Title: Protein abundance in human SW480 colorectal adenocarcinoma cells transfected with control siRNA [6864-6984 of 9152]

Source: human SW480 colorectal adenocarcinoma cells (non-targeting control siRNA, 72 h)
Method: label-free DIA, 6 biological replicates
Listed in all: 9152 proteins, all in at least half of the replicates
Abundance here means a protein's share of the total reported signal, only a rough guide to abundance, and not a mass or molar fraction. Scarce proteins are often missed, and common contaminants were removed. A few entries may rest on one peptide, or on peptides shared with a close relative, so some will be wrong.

Rank	Gene name	Share (ppm)	Found in
6864	GPR180	9.4	6/6
6865	NACC2	9.4	6/6
6866	LIN52	9.4	6/6
6867	IFI30	9.4	6/6
6868	RAB39B	9.4	6/6
6869	ISG20	9.4	6/6
6870	SNX29	9.4	6/6
6871	SLC9A8	9.4	6/6
6872	CDC6	9.4	6/6
6873	EPHA5	9.4	6/6
6874	ISCA1	9.4	6/6
6875	MAP4K3	9.4	6/6
6876	CRTC1	9.4	6/6
6877	FCHSD1	9.4	6/6
6878	FGD5	9.4	6/6
6879	PLA2G15	9.4	6/6
6880	DTX3	9.4	6/6
6881	IPO13	9.4	6/6
6882	ZNF24	9.4	6/6
6883	FANCL	9.4	6/6
6884	ALKBH7	9.4	6/6
6885	ENTR1	9.3	6/6
6886	FAM117A	9.3	6/6
6887	PRMT7	9.3	6/6
6888	SLC4A8	9.3	6/6
6889	LRCH3	9.3	6/6
6890	HLA-DRB1	9.3	6/6
6891	SH3YL1	9.3	6/6
6892	TMCO6	9.3	6/6
6893	AEBP2	9.3	6/6
6894	STK35	9.3	6/6
6895	USP42	9.3	6/6
6896	ZMYND11	9.3	6/6
6897	NAPB	9.3	6/6
6898	ZNF845	9.3	6/6
6899	SMG6	9.3	6/6
6900	SUV39H2	9.3	6/6
6901	TMEM92	9.3	6/6
6902	ABHD13	9.3	6/6
6903	TAF1C	9.3	6/6
6904	RBKS	9.3	6/6
6905	PHF20L1	9.3	6/6
6906	PLEKHA3	9.3	6/6
6907	ENOX2	9.2	6/6
6908	TMEM44	9.2	6/6
6909	IFT140	9.2	6/6
6910	EEF2KMT	9.2	6/6
6911	UGT1A10	9.2	6/6
6912	ZBTB2	9.2	6/6
6913	SLC29A3	9.2	6/6
6914	KBTBD6	9.2	6/6
6915	TIPIN	9.2	6/6
6916	P2RX4	9.2	6/6
6917	FBXO30	9.2	6/6
6918	NDOR1	9.2	6/6
6919	AMOTL2	9.2	6/6
6920	PINX1	9.2	6/6
6921	NECTIN1	9.2	6/6
6922	OTULINL	9.2	6/6
6923	E2F5	9.2	6/6
6924	LTBP2	9.2	6/6
6925	BST2	9.2	6/6
6926	WDR20	9.1	6/6
6927	NAA80	9.1	6/6
6928	ENC1	9.1	6/6
6929	KHNYN	9.1	6/6
6930	VPS54	9.1	6/6
6931	PGAP4	9.1	6/6
6932	KCNN4	9.1	6/6
6933	P3H4	9.1	6/6
6934	CTDNEP1	9.1	6/6
6935	PCGF6	9.1	6/6
6936	AFG1L	9.1	6/6
6937	SERPINE2	9.1	6/6
6938	UBASH3A	9.1	6/6
6939	TDRD3	9.1	6/6
6940	MSL1	9.1	6/6
6941	C1orf50	9.1	6/6
6942	KMT2C	9.1	6/6
6943	SDHAF3	9.1	6/6
6944	SMIM1	9.1	6/6
6945	ANGEL1	9.1	6/6
6946	FAM222B	9.1	6/6
6947	MNX1	9.1	6/6
6948	MAP3K3	9	6/6
6949	MGAT4B	9	6/6
6950	RAB30	9	6/6
6951	RFX7	9	4/6
6952	FBXL15	9	6/6
6953	TXNL4B	9	6/6
6954	GLCCI1	9	6/6
6955	TUBGCP6	9	6/6
6956	SIK3	9	6/6
6957	OCC1	9	6/6
6958	ANK1	9	6/6
6959	TECPR1	9	6/6
6960	GOLGA7B	9	6/6
6961	RNF10	9	6/6
6962	PLAAT3	9	6/6
6963	TRIM13	9	6/6
6964	CAPN15	9	6/6
6965	PRELID1	8.9	6/6
6966	FAM114A2	8.9	6/6
6967	RSAD1	8.9	6/6
6968	PRCC	8.9	6/6
6969	PACC1	8.9	6/6
6970	DECR2	8.9	6/6
6971	CAMK1D	8.9	6/6
6972	UBA7	8.9	6/6
6973	PRSS23	8.9	6/6
6974	IL6ST	8.9	6/6
6975	FNIP1	8.9	6/6
6976	BOD1	8.9	6/6
6977	RHBDF2	8.9	6/6
6978	JADE2	8.9	6/6
6979	EPS8	8.9	6/6
6980	HTRA1	8.8	6/6
6981	CXCL16	8.8	6/6
6982	IFT20	8.8	6/6
6983	SIRT7	8.8	6/6
6984	PRUNE1	8.8	6/6